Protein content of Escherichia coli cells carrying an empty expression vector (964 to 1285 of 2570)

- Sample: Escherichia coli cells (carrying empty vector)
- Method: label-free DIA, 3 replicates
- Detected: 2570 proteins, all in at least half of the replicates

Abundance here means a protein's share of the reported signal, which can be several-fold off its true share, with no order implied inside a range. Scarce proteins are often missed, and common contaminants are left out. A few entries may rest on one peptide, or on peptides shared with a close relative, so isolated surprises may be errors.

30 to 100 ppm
Glucose-1-phosphatase (agp); Alanine racemase, biosynthetic (alr); N-acetylmuramoyl-L-alanine amidase AmiA (amiA); N-acetylmuramoyl-L-alanine amidase AmiC (amiC); Amino-acid acetyltransferase (argA); Argininosuccinate synthase (argG); HTH-type transcriptional regulator ArgP (argP); 3-phosphoshikimate 1-carboxyvinyltransferase (aroA); 3-dehydroquinate synthase (aroB); Shikimate dehydrogenase (NADP(+)) (aroE); Arginine transport ATP-binding protein ArtP (artP); Asparagine synthetase B [glutamine-hydrolyzing] (asnB); Regulatory protein AsnC (asnC); Succinylornithine transaminase (astC).
Valine--pyruvate aminotransferase (avtA); Transcriptional regulatory protein BaeR (baeR); Signal transduction histidine-protein kinase BaeS (baeS); Bacterioferritin (bfr); Periplasmic beta-glucosidase (bglX); ATP-dependent dethiobiotin synthetase BioD 2 (bioD2); Pimeloyl-[acyl-carrier protein] methyl ester esterase (bioH); Vitamin B12 transporter BtuB (btuB); Chemotaxis protein CheA (cheA); Protein phosphatase CheZ (cheZ); OriC-binding nucleoid-associated protein (cnu); 3',5'-cyclic adenosine monophosphate phosphodiesterase CpdA (cpdA); 2',3'-cyclic-nucleotide 2'-phosphodiesterase/3'-nucleotidase (cpdB); Transcriptional regulatory protein CpxR (cpxR).
Sulfur acceptor protein CsdE (csdE); Iron-sulfur cluster assembly protein CyaY (cyaY); Serine acetyltransferase (cysE); Siroheme synthase (cysG); 3'(2'),5'-bisphosphate nucleotidase CysQ (cysQ); HTH-type transcriptional repressor CytR (cytR); DNA adenine methylase (dam); Diaminopimelate epimerase (dapF); Dipeptidyl carboxypeptidase (dcp); Aerobic C4-dicarboxylate transport protein (dctA); D-alanine--D-alanine ligase A (ddlA); DNA polymerase IV (dinB); Anaerobic dimethyl sulfoxide reductase chain B (dmsB); Chromosomal replication initiator protein DnaA (dnaA).
DNA polymerase III subunit epsilon (dnaQ); Dipeptide-binding protein (dppA); Protein ElaA (elaA); Endo-type membrane-bound lytic murein transglycosylase A (emtA); Enterobactin synthase component B (entB); Isochorismate synthase EntC (entC); Enterobactin synthase component F (entF); Elongation factor P--(R)-beta-lysine ligase (epmA); L-lysine 2,3-aminomutase (epmB); Phosphoethanolamine transferase EptC (eptC); DNA-binding transcriptional activator EvgA (evgA); Exu regulon transcriptional regulator (exuR); Long-chain-fatty-acid--CoA ligase (fadD); Fructose-bisphosphate aldolase class 1 (fbaB).
Formate dehydrogenase, nitrate-inducible, major subunit (fdnG); Formate dehydrogenase, nitrate-inducible, iron-sulfur subunit (fdnH); Fe(3+) dicitrate transport protein FecA (fecA); Fe(2+) transport protein A (feoA); Probable protein adenylyltransferase Fic (fic); Catecholate siderophore receptor Fiu (fiu); FKBP-type 16 kDa peptidyl-prolyl cis-trans isomerase (fkpB); Basal-body rod modification protein FlgD (flgD); Flagellar basal-body rod protein FlgF (flgF); Flagellar basal-body rod protein FlgG (flgG); Flagellar P-ring protein (flgI); Flagellar hook-associated protein 3 (flgL); RNA polymerase sigma factor FliA (fliA); Flagellar biosynthetic protein FliP (fliP).
Esterase FrsA (frsA); Cell division ATP-binding protein FtsE (ftsE); Peptidoglycan D,D-transpeptidase FtsI (ftsI); Cell division protein FtsN (ftsN); Cell division protein FtsP (ftsP); Galactokinase (galK); NADP-specific glutamate dehydrogenase (gdhA); Glyoxylate/hydroxypyruvate reductase A (ghrA); Glycerol dehydrogenase (gldA); Glycogen synthase (glgA); Glycogen debranching enzyme (glgX); Bifunctional uridylyltransferase/uridylyl-removing enzyme (glnD); Nitrogen regulatory protein GlnK (glnK); Glutamine transport system permease protein GlnP (glnP).
Lactoylglutathione lyase (gloA); Guanosine-5'-triphosphate,3'-diphosphate pyrophosphatase (gppA); Bifunctional glutathionylspermidine synthetase/amidase (gss); Glutathione S-transferase GstA (gstA); Oxygen-independent coproporphyrinogen III oxidase (hemN); High frequency lysogenization protein HflD (hflD); GTPase HflX (hflX); Hemolysin expression-modulating protein Hha (hha); Serine/threonine-protein kinase toxin HipA (hipA); DNA polymerase III subunit theta (holE); Heat shock protein HspQ (hspQ); Protease HtpX (htpX); Hexitol phosphatase A (hxpA); Hydrogenase-2 operon protein HybA (hybA).
Hydrogenase 2 maturation protease (hybD); Hydrogenase-2 small chain (hybO); Hydrogenase maturation factor HypB (hypB); Carbamoyl dehydratase HypE (hypE); Isoaspartyl dipeptidase (iadA); Acetolactate synthase isozyme 1 large subunit (ilvB); Ketol-acid reductoisomerase (NADP(+)) (ilvC); Dihydroxy-acid dehydratase (ilvD); Branched-chain-amino-acid aminotransferase (ilvE); Transposase InsH for insertion sequence element IS5A (insH1); Prophage integrase IntA (intA); 2-C-methyl-D-erythritol 4-phosphate cytidylyltransferase (ispD); Catalase HPII (katE); Arabinose 5-phosphate isomerase KdsD (kdsD).
Lipophilic envelope-spanning tunnel protein B (letB); Metalloprotease LoiP (loiP); Lipopolysaccharide export system permease protein LptF (lptF); Lipopolysaccharide export system permease protein LptG (lptG); Transcriptional regulator LsrR (lsrR); Lysine-specific permease LysP (lysP); Fructokinase (mak); Maltose/maltodextrin transport system permease protein MalF (malF); HTH-type transcriptional regulator MalT (malT); Phosphoglycerol transferase I (mdoB); Glucans biosynthesis protein D (mdoD); Isochorismate synthase MenF (menF); Methionine synthase (metH); Methionine import ATP-binding protein MetN (metN).
Septum site-determining protein MinC (minC); Protein MioC (mioC); Membrane-bound lytic murein transglycosylase C (mltC); tRNA modification GTPase MnmE (mnmE); Transcriptional regulator MntR (mntR); Molybdopterin synthase catalytic subunit (moaE); Molybdopterin-synthase adenylyltransferase (moeB); Motility protein A (motA); Peptidoglycan D,D-transpeptidase MrdA (mrdA); Large-conductance mechanosensitive channel (mscL); Peptide methionine sulfoxide reductase MsrA (msrA); Free methionine-R-sulfoxide reductase (msrC); UDP-N-acetylenolpyruvoylglucosamine reductase (murB); N-acetylmuramic acid 6-phosphate etherase (murQ).
Formamidopyrimidine-DNA glycosylase (mutM); Nicotinate-nucleotide pyrophosphorylase [carboxylating] (nadC); N-acetylglucosamine-6-phosphate deacetylase (nagA); Ribonucleotide monophosphatase NagD (nagD); PTS system N-acetylglucosamine-specific EIICBA component (nagE); Sialic acid transporter NanT (nanT); Cytochrome c-type protein NapC (napC); Respiratory nitrate reductase 1 gamma chain (narI); Nitrate/nitrite sensor protein NarX (narX); N-ethylmaleimide reductase (nemA); Endonuclease 4 (nfo); Na(+)/H(+) antiporter NhaA (nhaA); Nickel-responsive regulator (nikR); Murein hydrolase activator NlpD (nlpD).
Lipoprotein NlpE (nlpE); Cytochrome c-552 (nrfA); HTH-type transcriptional repressor NsrR (nsrR); Endonuclease III (nth); Dihydroneopterin triphosphate diphosphatase (nudB); ADP compounds hydrolase NudE (nudE); Nucleoside triphosphatase NudI (nudI); Phosphatase NudJ (nudJ); Protease 7 (ompT); DNA-binding transcriptional dual regulator OxyR (oxyR); Polyamine export protein (paeA); PanD regulatory factor (panZ); D-alanyl-D-alanine endopeptidase (pbpG); Pyruvate dehydrogenase complex repressor (pdhR).
Pyridoxal kinase PdxY (pdxY); Peptidase E (pepE); Phosphate-specific transport system accessory protein PhoU (phoU); Nicotinamidase (pncA); Polyphosphate kinase (ppk); Exopolyphosphatase (ppx); Phosphate-binding protein PstS (pstS); Phosphoenolpyruvate-dependent phosphotransferase system (ptsP); Phosphoribosylamine--glycine ligase (purD); Phosphoribosylformylglycinamidine cyclo-ligase (purM); Gamma-glutamylputrescine oxidoreductase (puuB); 7-cyano-7-deazaguanine synthase (queC); NADPH-dependent 7-cyano-7-deazaguanine reductase (queF); DNA repair protein RadA (radA).
RNase adapter protein RapZ (rapZ); Ribosome association toxin RatA (ratA); UPF0125 protein RatB (ratB); Ribose import ATP-binding protein RbsA (rbsA); Ribose import permease protein RbsC (rbsC); Probable pyridine nucleotide-disulfide oxidoreductase RclA (rclA); Outer membrane lipoprotein RcsF (rcsF); dITP/XTP pyrophosphatase (rdgB); Single-stranded-DNA-specific exonuclease RecJ (recJ); GTP pyrophosphokinase (relA); Antitoxin RelB (relB); dTDP-glucose 4,6-dehydratase 2 (rffG); 23S rRNA 5-hydroxycytidine C2501 synthase (rlhA); Ribosomal RNA large subunit methyltransferase F (rlmF).
Ribosomal RNA large subunit methyltransferase M (rlmM); Endolytic peptidoglycan transglycosylase RlpA (rlpA); Ribonuclease D (rnd); Ribonuclease G (rng); mRNA endoribonuclease toxin LS (rnlA); Ribonuclease T (rnt); Ribosomal protein uL16 3-hydroxylase (roxA); ECF RNA polymerase sigma-E factor (rpoE); RNA polymerase sigma-54 factor (rpoN); Sigma-E factor regulatory protein RseB (rseB); Regulator of sigma-E protease RseP (rseP); Small ribosomal subunit biogenesis GTPase RsgA (rsgA); Ribosomal RNA small subunit methyltransferase E (rsmE); Ribosomal RNA small subunit methyltransferase I (rsmI).
Transcriptional regulatory protein RstA (rstA); Ion-translocating oxidoreductase complex subunit C (rsxC); Crossover junction endodeoxyribonuclease RusA (rusA); Holliday junction branch migration complex subunit RuvB (ruvB); Probable ABC transporter periplasmic-binding protein SapA (sapA); Succinate-acetate/proton symporter SatP (satP); Exodeoxyribonuclease I (sbcB); D-3-phosphoglycerate dehydrogenase (serA); Phosphoserine phosphatase (serB); N-methyl-L-tryptophan oxidase (solA); Constitutive ornithine decarboxylase (speC); Bifunctional (p)ppGpp synthase/hydrolase SpoT (spoT); Protease 4 (sppA); Stationary-phase-induced ribosome-associated protein (sra).
Translocation and assembly module subunit TamA (tamA); Sec-independent protein translocase protein TatB (tatB); L-cystine-binding protein TcyJ (tcyJ); Tellurite methyltransferase (tehB); Acyl-CoA thioesterase 2 (tesB); Homoserine kinase (thrB); tRNA uridine(34) hydroxylase (trhO); tRNA (guanosine(18)-2'-O)-methyltransferase (trmH); Trp operon repressor (trpR); tRNA pseudouridine synthase C (truC); Sulfur carrier protein TusA (tusA); Sulfurtransferase TusD (tusD); T-protein (tyrA); Probable protein kinase UbiB (ubiB).
3-demethoxyubiquinol 3-hydroxylase (ubiF); 2-octaprenylphenol hydroxylase (ubiI); Hexose-6-phosphate:phosphate antiporter (uhpT); Protein UshA (ushA); Universal stress protein E (uspE); Universal stress protein F (uspF); Response regulator UvrY (uvrY); Uronate isomerase (uxaC); D-mannonate oxidoreductase (uxuB); 3-deoxy-D-manno-octulosonic acid transferase (waaA); Lipopolysaccharide heptosyltransferase 1 (waaC); Lipopolysaccharide heptosyltransferase 2 (waaF); Lipopolysaccharide glucosyltransferase WaaG (waaG); Putative lipopolysaccharide biosynthesis O-acetyl transferase WbbJ (wbbJ).
Putative glycosyltransferase WbbK (wbbK); Undecaprenyl-phosphate alpha-N-acetylglucosaminyl 1-phosphate transferase (wecA); UDP-N-acetylglucosamine 2-epimerase (wecB); dTDP-4-amino-4,6-dideoxygalactose transaminase (wecE); UDP-N-acetyl-D-mannosaminuronic acid transferase (wecG); Exodeoxyribonuclease 7 small subunit (xseB); UPF0253 protein YaeP (yaeP); Uncharacterized protein YaeQ (yaeQ); Putative 2-dehydro-3-deoxy-D-gluconate aldolase YagE (yagE); UPF0178 protein YaiI (yaiI); Uncharacterized protein YaiL (yaiL); Putative HNH nuclease YajD (yajD); Protein/nucleic acid deglycase 3 (yajL); Uncharacterized protein YbaE (ybaE).
Putative RNA-binding protein YbcJ (ybcJ); Endoribonuclease YbeY (ybeY); Pyridoxal phosphate phosphatase YbhA (ybhA); UPF0194 membrane protein YbhG (ybhG); Inner membrane protein YbhL (ybhL); Uncharacterized lipoprotein YbjP (ybjP); Putative Lon protease homolog (ycbZ); Inner membrane protein YccF (yccF); Inner membrane protein YcdZ (ycdZ); UPF0502 protein YceH (yceH); Flagellar brake protein YcgR (ycgR); Inner membrane-spanning protein YciB (yciB); Uncharacterized protein YciH (yciH); Protein YciN (yciN).
Uncharacterized protein YciY (yciY); Probable pyruvate-flavodoxin oxidoreductase (ydbK); Putative selenoprotein YdfZ (ydfZ); Uncharacterized protein YeaO (yeaO); Uncharacterized lipoprotein YeaY (yeaY); Isochorismatase family protein YecD (yecD); Uncharacterized protein YecF (yecF); Zinc chaperone YeiR (yeiR); NMN amidohydrolase-like protein YfaY (yfaY); Epimerase family protein YfcH (yfcH); UPF0381 protein YfcZ (yfcZ); Prophage bactoprenol glucosyl transferase homolog (yfdH); Uncharacterized protein YfeY (yfeY); Uncharacterized protein YgaM (ygaM).
Uncharacterized lipoprotein YgdR (ygdR); UPF0149 protein YgfB (ygfB); Uncharacterized protein YggN (yggN); Putative acid--amine ligase YgiC (ygiC); Probable HTH-type transcriptional regulator YhaJ (yhaJ); dTTP/UTP pyrophosphatase (yhdE); Uncharacterized oxidoreductase YhhX (yhhX); Uncharacterized protein YhiI (yhiI); Probable alcohol dehydrogenase (yiaY); Uncharacterized HTH-type transcriptional regulator YieP (yieP); Putative uncharacterized protein YifN (yifN); 5-amino-6-(5-phospho-D-ribitylamino)uracil phosphatase YigB (yigB); Alpha-D-glucose 1-phosphate phosphatase YihX (yihX); Uncharacterized protein YjbR (yjbR).
Putative dehydratase subunit YjiM (yjiM); Uncharacterized protein YjjI (yjjI); Inosine/xanthosine triphosphatase (yjjX); Inner membrane protein YlaC (ylaC); UPF0482 protein YnfB (ynfB); RutC family protein YoaB (yoaB); Inner membrane protein YpjD (ypjD); Flavodoxin YqcA (yqcA); Putative pre-16S rRNA nuclease (yqgF); UPF0114 protein YqhA (yqhA); NADPH-dependent ferric-chelate reductase (yqjH); GMP/IMP nucleotidase YrfG (yrfG); Uncharacterized protein YtfJ (ytfJ); Zinc/cadmium/lead-transporting P-type ATPase (zntA).